# Homo sapiens NADH dehydrogenase [ubiquinone] 1 alpha subcomplex assembly factor 3 (NDUFAF3) (entries 1 to 289 of 579)

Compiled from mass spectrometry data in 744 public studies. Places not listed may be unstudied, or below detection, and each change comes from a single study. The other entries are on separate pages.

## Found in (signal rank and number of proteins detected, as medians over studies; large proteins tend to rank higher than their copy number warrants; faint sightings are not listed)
  left ventricle myocardium  no. 580 of 2700 (2 studies, 340 to 820)
  QBI-293 cells  no. 1100 of 7000 (1 study)
  Flp-In T-REx 293 cells  no. 1200 of 8300 (1 study)
  iPSC-derived midbrain progenitor cells  no. 1100 of 6700 (1 study)
  IMR-90 cells  no. 1100 of 7500 (1 study)
  motor cortex  no. 730 of 3000 (1 study)
  H1299 cells  no. 1300 of 7300 (3 studies, 850 to 1600)
  SK-MEL-2 cells  no. 1300 of 6600 (1 study)
  heart  no. 1000 of 4200 (3 studies, 750 to 1600)
  HEK293 Flp-In cells  no. 1500 of 8400 (1 study)
  SW1463 cells  no. 1500 of 8600 (1 study)
  KM12C cells  no. 1400 of 6800 (1 study)
  myocardium  no. 890 of 2800 (1 study)
  skin tumor  no. 1400 of 6500 (1 study)
  interventricular septum  no. 1300 of 5400 (1 study)
  SK-N-BE(2)-C cells  no. 1200 of 4700 (1 study)
  NCI-H23 cells  no. 1400 of 6100 (2 studies, 1000 to 1700)
  OPM-2 cells  no. 1600 of 8100 (1 study)
  Purkinje cells  no. 1000 of 3400 (1 study)
  induced hepatocytes  no. 1400 of 5900 (1 study)
  OV231 cells  no. 1500 of 7200 (1 study)
  KMS-34 cells  no. 1200 of 4700 (1 study)
  OE33 cells  no. 1400 of 5500 (1 study)
  NCI-H660 cells  no. 1800 of 9500 (1 study)
  A375R cells  no. 1400 of 5600 (1 study)
  LPS141 cells  no. 1500 of 6600 (1 study)
  CD4+ T cells  no. 1700 of 7700 (2 studies, 1200 to 2100)
  KM12SM cells  no. 1500 of 6700 (1 study)
  T-REx-293 cells  no. 1600 of 7100 (2 studies, 1100 to 2200)
  iPSC-derived macrophages  no. 1600 of 6400 (2 studies, 1500 to 1700)
  iPSC-derived midbrain dopaminergic neurons  no. 1600 of 6800 (2 studies, 900 to 2300)
  A431 cells  no. 1600 of 6200 (2 studies, 1300 to 1900)
  PSN1 cells  no. 1900 of 8900 (1 study)
  right ventricle myocardium  no. 1000 of 2600 (1 study)
  HCT-15 cells  no. 1600 of 5900 (2 studies, 560 to 2500)
  LP-1 cells  no. 1800 of 8100 (1 study)
  Huh7 cells  no. 1700 of 7200 (11 studies, middle half 1400 to 2900)
  H460 cells  no. 1700 of 6500 (1 study)
  MM.1S cells  no. 1600 of 5600 (8 studies, middle half 1000 to 2200)
  occipital artery  no. 1400 of 4200 (1 study)
  BE(2)-C cells  no. 1600 of 5400 (2 studies, 840 to 2300)
  MCF10A cells  no. 1800 of 7200 (5 studies, 1500 to 2900)
  BT12 cells  no. 1000 of 2400 (1 study)
  Huh-7 Lunet cells  no. 1100 of 2700 (1 study)
  pancreatic cancer cells  no. 1600 of 5900 (2 studies, 1300 to 2000)
  cultured cancer cells  no. 2000 of 8300 (1 study)
  iPSC-derived dopaminergic neurons  no. 2000 of 8800 (1 study)
  glioblastoma primary cells  no. 1200 of 3200 (1 study)
  HEK293 cells  no. 1800 of 6600 (38 studies, middle half 1200 to 2500)
  RD cells  no. 2000 of 7700 (2 studies, 1700 to 2200)
  EA.hy926 cells  no. 2000 of 7900 (2 studies, 1300 to 2700)
  colon goblet cells  no. 1900 of 6800 (1 study)
  SW620 cells  no. 1900 of 6800 (3 studies, 1800 to 3800)
  colon organoids  no. 2000 of 7500 (1 study)
  skeletal muscle fibers  no. 1000 of 2000 (2 studies)
  HEK293A cells  no. 1500 of 4400 (1 study)
  induced neurons  no. 2000 of 7600 (3 studies, 1800 to 3300)
  Flp-In 293 cells  no. 2000 of 7700 (1 study)
  HEL cells  no. 1700 of 5500 (1 study)
  RPMI-8226 cells  no. 1800 of 6200 (2 studies, 1400 to 2300)
  A2780 cells  no. 2000 of 7300 (3 studies, 2000 to 2100)
  NCI-H2030 cells  no. 1800 of 5600 (2 studies, 1500 to 2000)
  HEK293T cells  no. 1800 of 5700 (34 studies, middle half 1300 to 2400)
  LNCaP cells  no. 1900 of 6100 (6 studies, 950 to 3700)
  MEG-01 cells  no. 2100 of 7300 (2 studies, 1600 to 2500)
  left atrial appendage  no. 1100 of 2200 (1 study)
  HMy2.C1R cells  no. 2200 of 7700 (1 study)
  MFM223 and MDA-MB-231 cells  no. 2000 of 6900 (1 study)
  NB1 cells  no. 2200 of 8300 (2 studies, 2100 to 2300)
  TT cells  no. 2200 of 8100 (1 study)
  heart left ventricle  no. 1600 of 4300 (4 studies, 1100 to 1700)
  DKFZ-BT40 cells  no. 1900 of 5600 (1 study)
  JHOC-5 cells  no. 2100 of 6900 (2 studies, 2000 to 2100)
  hepatocyte-like cells  no. 1400 of 3300 (1 study)
  iPSC-derived neurons  no. 2100 of 6900 (5 studies, 1400 to 3700)
  skeletal muscle  no. 1600 of 4200 (3 studies, 620 to 1900)
  Hs 766T cells  no. 1300 of 2700 (1 study)
  UM-UC-3 cells  no. 1800 of 5200 (1 study)
  prostate cancer cells  no. 2300 of 8400 (2 studies, 1300 to 3300)
  neural stem cells  no. 2300 of 8400 (2 studies, 1600 to 3000)
  OVCAR-3 cells  no. 2200 of 7300 (3 studies, 1300 to 2200)
  THP-1 cells  no. 2000 of 6000 (9 studies, middle half 1800 to 2200)
  substantia nigra  no. 1800 of 5000 (2 studies)
  iPSC-derived cardiomyocytes  no. 2000 of 6200 (5 studies, 1200 to 3700)
  CD4+ CAR-T cells  no. 1800 of 5100 (1 study)
  HaCaT cells  no. 2400 of 8400 (3 studies, 1200 to 4100)
  amniotic fluid cells  no. 1400 of 2700 (1 study)
  PEO1 cells  no. 2100 of 6300 (1 study)
  liver sinusoidal endothelial cells  no. 2200 of 6800 (1 study)
  HT-29 cells  no. 2400 of 8300 (4 studies, 1100 to 2700)
  intestine  no. 1400 of 2600 (1 study)
  DKFZ-BT66 cells  no. 2000 of 5700 (1 study)
  left ventricle  no. 1900 of 5000 (5 studies, 550 to 2500)
  granulosa cells  no. 2100 of 5700 (1 study)
  MIA PaCa-2 cells  no. 2000 of 5200 (9 studies, middle half 1200 to 2200)
  colon cancer cells  no. 2100 of 6100 (1 study)
  entorhinal cortex  no. 1900 of 4800 (1 study)
  H441 cells  no. 2400 of 7700 (2 studies, 1900 to 2900)
  HD-MB03 cells  no. 1800 of 4300 (2 studies, 1400 to 2200)
  KM12 cells  no. 2300 of 6700 (1 study)
  pancreas  no. 2200 of 6200 (3 studies, 1800 to 3400)
  K562 cells  no. 2200 of 6200 (18 studies, middle half 1800 to 3300)
  LUHMES cells  no. 1900 of 4700 (2 studies, 1700 to 2100)
  rectal cancer  no. 1800 of 4000 (1 study)
  embryonic stem cells  no. 2400 of 7200 (5 studies, 2000 to 5800)
  kidney tubules  no. 2000 of 5000 (1 study)
  AML cells  no. 2200 of 6300 (2 studies, 1700 to 2800)
  LS174T cells  no. 2200 of 6000 (1 study)
  germinal vesicle oocytes  no. 2200 of 6000 (1 study)
  RH36 cells  no. 1900 of 4300 (1 study)
  H4 neuroglioma cells  no. 1700 of 3500 (1 study)
  acute myeloid leukemia cells  no. 1900 of 4300 (1 study)
  SK-MEL-28 cells  no. 2400 of 7000 (2 studies, 1400 to 3400)
  2-cell embryo  no. 2200 of 6100 (1 study)
  U251 cells  no. 2100 of 5400 (3 studies, 1200 to 3400)
  LX-2 cells  no. 2500 of 7300 (2 studies, 1500 to 3400)
  sensorimotor cortex  no. 1600 of 3200 (1 study)
  SK-N-BE(2) cells  no. 2300 of 6600 (2 studies, 1400 to 3300)
  temporal cortex  no. 2000 of 4800 (2 studies, 1800 to 2200)
  sperm  no. 2000 of 5000 (3 studies, 1100 to 2200)
  kidney  no. 1500 of 2700 (4 studies, 1300 to 2000)
  MV4-11 cells  no. 2300 of 6300 (6 studies, 1100 to 3000)
  medulloblastoma tumor  no. 2700 of 8300 (1 study)
  Merkel cell carcinoma xenograft tumor (Homo sapiens with Mus musculus)  no. 3000 of 11000 (1 study)
  blastocyst  no. 2200 of 5800 (1 study)
  colorectal adenoma  no. 2100 of 5200 (2 studies, 2100 to 2200)
  diffuse intrinsic pontine glioma cells  no. 1800 of 3800 (1 study)
  Jurkat cells  no. 2600 of 7500 (9 studies, middle half 2200 to 3700)
  HepaRG cells  no. 1300 of 1800 (1 study)
  liver metastasis  no. 2500 of 7000 (1 study)
  cardiac microtissue  no. 1700 of 3300 (1 study)
  frontal cortex  no. 2200 of 5500 (2 studies, 1300 to 3100)
  Calu-3 cells  no. 2600 of 7400 (2 studies, 2000 to 3200)
  temporal artery  no. 1900 of 4200 (1 study)
  articular chondrocytes  no. 2600 of 7200 (1 study)
  IMR-32 cells  no. 1700 of 3200 (1 study)
  PANC-1 cells  no. 2600 of 7200 (4 studies, 1500 to 4000)
  BT-474 cells  no. 2700 of 8000 (2 studies, 1400 to 4100)
  telencephalic organoids  no. 2400 of 5900 (1 study)
  coronary artery endothelial cells  no. 2100 of 4800 (2 studies, 1600 to 2700)
  HepG2 cells  no. 2500 of 6400 (18 studies, middle half 1700 to 3100)
  MD55A3 cells  no. 2700 of 7700 (1 study)
  transplanted colon organoids  no. 2100 of 4700 (1 study)
  brainstem  no. 2000 of 4000 (1 study)
  intestinal organoid monolayers (Homo sapiens with microbial community)  no. 2500 of 6300 (1 study)
  lymphoma cell lines  no. 3000 of 9100 (1 study)
  IGROV1 cells  no. 2200 of 5200 (1 study)
  U2OS cells  no. 2700 of 7600 (7 studies, 1900 to 4500)
  cerebral cortex  no. 2100 of 4600 (4 studies, 1200 to 3100)
  placenta barrier model  no. 2600 of 7000 (1 study)
  soleus muscle  no. 1900 of 3600 (1 study)
  PC-3 cells  no. 2600 of 6600 (8 studies, middle half 2200 to 3200)
  monocyte-derived macrophages  no. 2400 of 5800 (4 studies, 1900 to 3800)
  medulloblastoma  no. 2800 of 7700 (2 studies, 2600 to 2900)
  22Rv1 cells  no. 2300 of 5600 (6 studies, 840 to 4900)
  leukemic stem/progenitor cells  no. 2800 of 7800 (1 study)
  lung adenocarcinoma cells  no. 2700 of 7100 (2 studies, 2600 to 2700)
  primary hepatocytes  no. 2300 of 5400 (2 studies, 2200 to 2400)
  hepatic stellate cells  no. 2500 of 6400 (1 study)
  SK-OV-3 cells  no. 2200 of 4900 (2 studies, 2100 to 2400)
  ovarian tumor  no. 2900 of 8100 (2 studies, 2400 to 3300)
  exocrine pancreas  no. 2400 of 5800 (2 studies, 1800 to 3100)
  hepatic progenitor cells  no. 1900 of 3400 (1 study)
  HAP1 cells  no. 2700 of 7000 (9 studies, middle half 2500 to 3000)
  right atrial appendage  no. 2000 of 3900 (1 study)
  breast  no. 2800 of 7300 (1 study)
  Huh7 xenograft tumor (Homo sapiens with Mus musculus)  no. 2100 of 4400 (1 study)
  iPSC-derived astrocytes  no. 2700 of 6900 (2 studies, 1900 to 3500)
  cardiac organoids  no. 2400 of 5200 (2 studies, 2200 to 2500)
  A375 cells  no. 2600 of 6200 (10 studies, middle half 2100 to 3500)
  middle temporal gyrus  no. 1900 of 3200 (1 study)
  induced pluripotent stem cells  no. 2900 of 7800 (10 studies, middle half 2300 to 4200)
  MDA-MB-231 cells  no. 2600 of 6200 (15 studies, middle half 2100 to 3800)
  AC16 cells  no. 2700 of 6500 (2 studies, 1900 to 3400)
  SNU-387 cells  no. 2600 of 6300 (2 studies, 2300 to 3000)
  T cells  no. 2100 of 4200 (2 studies, 1600 to 2700)
  SH-SY5Y cells  no. 2900 of 7500 (11 studies, middle half 2200 to 3100)
  SW480 cells  no. 2800 of 6900 (7 studies, 1900 to 4000)
  HL-60 cells  no. 2500 of 5700 (3 studies, 1900 to 4000)
  RKO cells  no. 2600 of 5900 (7 studies, 1300 to 4600)
  D283 Med cells  no. 3300 of 9600 (1 study)
  HepAD38 cells  no. 2200 of 4400 (1 study)
  NBL-S cells  no. 2100 of 3900 (1 study)
  SaOS-2 cells  no. 2500 of 5400 (2 studies, 1400 to 3500)
  cerebellum  no. 1900 of 3300 (2 studies, 1800 to 2000)
  neural progenitor cells  no. 2900 of 7300 (3 studies, 2700 to 5300)
  dermal fibroblasts  no. 2600 of 5800 (3 studies, 2100 to 4000)
  SF188 cells  no. 1800 of 2800 (1 study)
  MOLT-4 cells  no. 2400 of 5000 (1 study)
  DLD-1 cells  no. 2700 of 6600 (5 studies, 1800 to 4400)
  chronic lymphocytic leukemia cells  no. 2200 of 4000 (2 studies, 2100 to 2200)
  myospheres  no. 1700 of 2500 (1 study)
  Ishikawa cells  no. 2100 of 3900 (1 study)
  iPSC-derived cardiac cells  no. 2800 of 6800 (1 study)
  cerebral organoids  no. 2900 of 7200 (4 studies, 2400 to 3500)
  LS180 cells  no. 3600 of 11000 (1 study)
  bone marrow mesenchymal stem cells  no. 2200 of 4000 (1 study)
  bile duct  no. 2300 of 4600 (1 study)
  A549 cells (Homo sapiens with Influenza A virus)  no. 3200 of 8600 (3 studies, 2300 to 3400)
  OMM2.3 cells  no. 2000 of 3300 (1 study)
  hepatocytes  no. 2400 of 4800 (4 studies, 2000 to 3400)
  mobilized peripheral blood CD34+ cells  no. 3200 of 8300 (1 study)
  MelJuSo cells  no. 2900 of 6700 (1 study)
  RPE1 cells  no. 1900 of 2900 (1 study)
  kidney cortex  no. 2800 of 6200 (1 study)
  N/TERT-1 keratinocytes  no. 2900 of 6900 (1 study)
  SIG-M5 cells  no. 2700 of 5800 (1 study)
  CD8+ CAR-T cells  no. 2800 of 6400 (1 study)
  vertebra bone marrow  no. 2600 of 5400 (1 study)
  ES-2 cells  no. 2500 of 4800 (1 study)
  AGS cells  no. 2600 of 5300 (3 studies, 2500 to 3200)
  AMO-1 cells  no. 2200 of 3900 (2 studies, 1800 to 2700)
  293T cells (Homo sapiens with Severe acute respiratory syndrome coronavirus 2)  no. 3100 of 7600 (1 study)
  HMC3 cells  no. 3200 of 8100 (2 studies, 1300 to 5100)
  anterior lens capsule  no. 2600 of 5500 (1 study)
  NIH:OVCAR-3 cells  no. 2500 of 4900 (1 study)
  endothelial colony forming cells  no. 3300 of 8300 (1 study)
  HT-1080 cells  no. 3300 of 8200 (3 studies, 2300 to 3300)
  WM239A cells  no. 3100 of 7200 (1 study)
  RS4;11 cells  no. 2800 of 5800 (1 study)
  HEL92.1.7 cells  no. 2800 of 5800 (1 study)
  Huh7 cells (Homo sapiens with Severe acute respiratory syndrome coronavirus 2)  no. 3200 of 7600 (1 study)
  teratoma  no. 2100 of 3400 (1 study)
  293T cells  no. 2700 of 5400 (2 studies, 2200 to 3200)
  proximal tubular epithelial cells  no. 2900 of 6400 (1 study)
  A549 cells  no. 3100 of 7200 (17 studies, middle half 2200 to 4300)
  pancreatic islets  no. 3000 of 6900 (1 study)
  MOLM-13 cells  no. 2800 of 5800 (3 studies, 1300 to 3300)
  HCT116 cells  no. 2900 of 6300 (17 studies, middle half 2200 to 3400)
  HSMM-C3 cells  no. 2400 of 4100 (1 study)
  PL-21 cells  no. 2800 of 5700 (1 study)
  ML-2 cells  no. 2800 of 5800 (1 study)
  cholangiocytes  no. 3200 of 7500 (1 study)
  white matter  no. 2700 of 5200 (2 studies, 2400 to 3000)
  gastric cancer cell lines  no. 3200 of 7500 (1 study)
  OVSAHO cells  no. 2600 of 5000 (1 study)
  iPSC-derived podocytes  no. 2200 of 3400 (1 study)
  COR-L24 cells  no. 3400 of 8500 (1 study)
  pheochromocytoma cells  no. 2200 of 3600 (1 study)
  OV81.2 cells  no. 3100 of 7200 (1 study)
  colorectal tumor  no. 3300 of 8000 (2 studies, 3000 to 3600)
  HSC-6 cells  no. 2100 of 3200 (1 study)
  iPSC-derived cardiomyocyte differentiation culture  no. 2500 of 4400 (1 study)
  Hs 578T cells  no. 2800 of 5600 (2 studies, 2700 to 2900)
  EGI-1 cells  no. 2800 of 5800 (1 study)
  kidney organoids  no. 2200 of 3500 (1 study)
  glioblastoma cells  no. 3200 of 7200 (3 studies, 2300 to 4800)
  craniopharyngioma  no. 2700 of 5300 (1 study)
  keratinocytes  no. 2400 of 4100 (4 studies, 1800 to 2600)
  left atrium  no. 2700 of 5300 (1 study)
  bone marrow plasma cells  no. 2700 of 4900 (2 studies, 1500 to 3800)
  aortic endothelial cells  no. 3500 of 8600 (1 study)
  OCI-AML2 cells  no. 2800 of 5200 (2 studies, 2500 to 3000)
  skeletal muscle myotubes  no. 2300 of 3600 (1 study)
  fibroblasts  no. 2600 of 4700 (3 studies, 2300 to 3100)
  KCNR cells  no. 3600 of 8700 (1 study)
  induced regulatory T cells  no. 2300 of 3500 (1 study)
  Ramos cells  no. 3100 of 6600 (3 studies, 3100 to 3200)
  CaOV3 cells  no. 2800 of 5000 (1 study)
  A549 cells (Homo sapiens with Human adenovirus C serotype 5)  no. 2900 of 5600 (1 study)
  pluripotent stem cells  no. 2900 of 5600 (1 study)
  BT-549 cells  no. 3000 of 5900 (4 studies, 2300 to 4300)
  U-87 MG cells  no. 3500 of 7900 (2 studies)
  DU145 cells  no. 3100 of 6200 (2 studies, 3000 to 3100)
  microglia  no. 3300 of 7200 (1 study)
  KYSE-270 cells  no. 3600 of 8300 (1 study)
  prefrontal cortex  no. 3600 of 8500 (1 study)
  right atrium  no. 2800 of 5200 (2 studies, 2600 to 3100)
  SK-N-SH cells (Homo sapiens with Severe acute respiratory syndrome coronavirus 2)  no. 2700 of 4600 (1 study)
  HUVEC  no. 3600 of 8500 (3 studies, 2000 to 4600)
  imBMEP-A cells  no. 2300 of 3500 (1 study)
  skin fibroblasts  no. 2800 of 5100 (4 studies, 2200 to 3500)
  Kasumi-1 cells  no. 2900 of 5200 (2 studies, 2700 to 3100)
  CuFi-5 cells  no. 2400 of 3700 (1 study)
  dentate gyrus  no. 2800 of 4900 (1 study)
  NT2-D1 cells  no. 2800 of 5000 (1 study)
  hippocampus  no. 2800 of 4800 (3 studies, 2500 to 3600)
  SD-1 cells  no. 3000 of 5700 (1 study)
  KARPAS-45 cells  no. 2300 of 3400 (1 study)
  lung endothelial cells  no. 3700 of 8500 (1 study)
  MCF-7 cells  no. 3300 of 6900 (15 studies, middle half 2600 to 3800)
  AsPC-1 cells  no. 3300 of 6700 (1 study)
  trophectoderm-like cells  no. 3700 of 8600 (1 study)
  breast tumor  no. 2700 of 4600 (3 studies, 1800 to 3400)
  melanoma  no. 3400 of 7300 (3 studies, 2900 to 4700)
  Caco-2 cells  no. 3100 of 6000 (4 studies, 2000 to 4600)
  MAST109 cells  no. 3800 of 8700 (1 study)
  T47D cells  no. 2900 of 5300 (4 studies, 1900 to 3600)
  CA1 region of hippocampus  no. 2900 of 5300 (1 study)